Homo sapiens SOX15, Transcription factor SOX-15

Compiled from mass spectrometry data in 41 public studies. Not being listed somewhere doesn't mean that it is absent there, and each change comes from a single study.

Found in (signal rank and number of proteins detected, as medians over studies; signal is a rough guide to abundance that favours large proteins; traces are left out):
* HGEK-16 gingival keratinocytes (Homo sapiens with Aggregatibacter actinomycetemcomitans) — no. 1200 of 3300 (1 study)
* HGEK-16 gingival keratinocytes (Homo sapiens with Aggregatibacter aphrophilus) — no. 1200 of 3300 (1 study)
* HGEK-16 gingival keratinocytes (Homo sapiens with Aggregatibacter aphrophilus with Aggregatibacter actinomycetemcomitans) — no. 1200 of 3300 (1 study)
* HaCaT cells — no. 1500 of 4900 (6 studies, 1000 to 3600)
* HGEK-16 gingival keratinocytes — no. 1200 of 3100 (1 study)
* HaCaT cells (Homo sapiens with Human alphaherpesvirus 1) — no. 1700 of 5800 (1 study)
* keratinocytes — no. 1600 of 4200 (2 studies, 1400 to 1700)
* HSC-6 cells — no. 1400 of 3200 (1 study)
* induced hepatocytes — no. 2000 of 5900 (1 study)
* SCC-25 cells — no. 1800 of 3300 (1 study)
* SQ20B cells — no. 1800 of 3200 (1 study)
* HPDE cells — no. 1600 of 2500 (1 study)
* urothelial cells (Homo sapiens with BK polyomavirus) — no. 3100 of 7500 (1 study)
* mammary epithelial and breast cancer cell lines — no. 2300 of 4300 (1 study)
* urothelial cells — no. 3300 of 7500 (1 study)
* HBEC3-KT cells — no. 2600 of 4600 (1 study)
* SCC61 cells — no. 2300 of 3300 (1 study)
* NCI-H292 cells — no. 3200 of 6000 (1 study)
* N/TERT keratinocytes — no. 2800 of 4700 (1 study)
* NCI-H2030 cells — no. 3300 of 6200 (1 study)
* SCC13 cells — no. 2800 of 4400 (1 study)
* KYSE-270 cells — no. 3900 of 8300 (1 study)
* N/TERT-1 keratinocytes — no. 3800 of 6900 (1 study)
* MCF10A cells — no. 4300 of 7800 (2 studies, 3800 to 4900)
* trophectoderm-like cells — no. 4600 of 8600 (1 study)
* embryonic stem cells — no. 4700 of 8900 (1 study)
* cultured breast cell line — no. 4200 of 6900 (1 study)
* A431 cells — no. 4900 of 8000 (2 studies, 4400 to 5300)
* foreskin fibroblasts — no. 5200 of 8800 (1 study)
* induced pluripotent stem cells — no. 4800 of 7100 (3 studies, 2800 to 5000)
* iPSC-derived cardiomyocytes — no. 6200 of 11000 (1 study)
* embryoid bodies — no. 6300 of 9500 (1 study)

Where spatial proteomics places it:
* nucleus — NCI-H1568 cells, NCI-H2009 cells

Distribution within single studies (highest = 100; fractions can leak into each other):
* upper aerodigestive tract cancer cell lines 100, urinary tract cancer cells 7, prostate cancer cell lines 7, lung cancer cell lines 6, down to stomach cancer cell lines 4
* HCC1937 cells 100, HCC70 cells 73, BT-549 cells 39, HCC1187 cells 23, down to LCC2 cells 16
* SUM149PT cells 100, HCC1143 cells 39, BT-20 cells 18, HCC38 cells 11, down to T47D cells 7
* KYSE-270 cells 100, SU.86.86 cells 14, COR-L24 cells 4

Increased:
* human HaCaT keratinocyte cell line | UVA irradiation (24 h) vs unirradiated | 1.6-fold (n=5)
* induced hepatocytes differentiated from human iPSCs in culture vs human induced pluripotent stem cells | induced hepatocytes vs iPSCs, both control | 1.7-fold (n=5)
* human induced pluripotent stem cells differentiated into keratinocytes in culture | passage 0 vs day 17 of differentiation | 3.4-fold (n=5)
* FACS-sorted green-labelled human M1B26 cells (transformed MCF10A derivative) vs FACS-sorted red-labelled human MCF10A breast epithelial cells | transformed M1B26 cells vs MCF10A cells | 2-fold (n=5)
* human naive pluripotent stem cells differentiated in 2D culture toward trophectoderm | 2% DMSO vs N2B27 medium without DMSO | 1.5-fold

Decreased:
* human 22Rv1 prostate cancer cells vs human RWPE-1 benign prostate epithelial cells | 22Rv1 prostate cancer cells vs benign RWPE-1 cells, both in MEM | quantified only in RWPE-1 MEM (n=3)
* human A431 epidermoid carcinoma cells | gefitinib (48 h) vs untreated, both with control siRNA | 1.4-fold (n=3)
* human A431 epidermoid carcinoma cells | gefitinib (48 h) vs untreated, both with BCL6 siRNA | 1.3-fold (n=3)
* human BT474 breast cancer cells | 20 µM E2 vs untreated | 1.6-fold (n=4)
* embryoid bodies differentiated from human hi12 iPSCs vs human hi12 induced pluripotent stem cells | embryoid bodies vs iPSCs | 3.8-fold (n=3)
* human LNCaP prostate cancer cells vs human RWPE-1 benign prostate epithelial cells | LNCaP prostate cancer cells vs benign RWPE-1 cells, both in MEM | quantified only in RWPE-1 MEM (n=3)
* human N/TERT keratinocytes grown on fibronectin-coated dishes for 96 h | HPV8 E7 expression vs empty vector | 1.8-fold (n=6)
* human P12-ICHIKAWA T-cell acute lymphoblastic leukemia cells | triciribine (24 h) vs DMSO (24 h) | 1.6-fold (n=4)
* human PC3 prostate cancer cells vs human RWPE-1 benign prostate epithelial cells | PC3 prostate cancer cells vs benign RWPE-1 cells, both in MEM | quantified only in RWPE-1 MEM (n=3)

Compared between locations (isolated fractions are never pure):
* Homo sapiens | cultured fibroblasts vs cultured keratinocytes | quantified only in keratinocytes (n=5)
* Homo sapiens | hiPS cells vs HEK293 cells, both carrying inducible KRAB-dCas9 | quantified only in inducible CRISPRi hiPSC (n=3)

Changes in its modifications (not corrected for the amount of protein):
* S37 phosphorylation (O60248): human 5637 bladder cancer cells | hypoxia and glucose deprivation vs normoxia and glucose-replete | 2.4-fold lower (n=3)